Title: ZNF337 (Zinc finger protein 337) in Homo sapiens

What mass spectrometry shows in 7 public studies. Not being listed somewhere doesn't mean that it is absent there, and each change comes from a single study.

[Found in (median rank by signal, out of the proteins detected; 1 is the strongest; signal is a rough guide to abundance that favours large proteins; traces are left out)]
- SEM cells	rank 5100 of 8100 (1 study)
- 1321N1 cells	rank 7400 of 11000 (1 study)

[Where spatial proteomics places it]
- nucleus	NCI-H727 cells

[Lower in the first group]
- 10 mM FAC with copper vs untreated — human Huh7 hepatoma cells — 1.7× (n=4)
- 10 mM FAC with copper vs 10 mM FAC alone — human Huh7 hepatoma cells — 1.6× (n=4)

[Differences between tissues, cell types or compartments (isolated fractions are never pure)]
- nucleus vs cytosol, resting cells — Homo sapiens CD4+ T cells — 2.2× higher (n=3)
- microsomes vs cell lysate — human HEK293T cells expressing cleavable epitope-tagged SEC61b — 2.9× higher (n=3)

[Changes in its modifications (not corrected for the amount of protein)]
- S148 phosphorylation (Q9Y3M9): 10% serum (10 min) vs untreated — human BT-474 cells — 3× higher (n=4)
- S148 phosphorylation (Q9Y3M9): 10% serum (10 min) vs untreated — human cardiac myocytes (HCM) in culture — 4.2× higher (n=4)
- S148 phosphorylation (Q9Y3M9): 10% serum (10 min) vs untreated — human DLD-1 cells — 5.4× higher (n=4)
- S148 phosphorylation (Q9Y3M9): 10% serum (10 min) vs untreated — human HaCaT cells — 9.6× higher (n=4)
- S148 phosphorylation (Q9Y3M9): 10% serum (10 min) vs untreated — human HepG2 cells — 2.4× higher (n=4)
- S148 phosphorylation (Q9Y3M9): 10% serum (10 min) vs untreated — human ML-1 cells — 2.3× higher (n=4)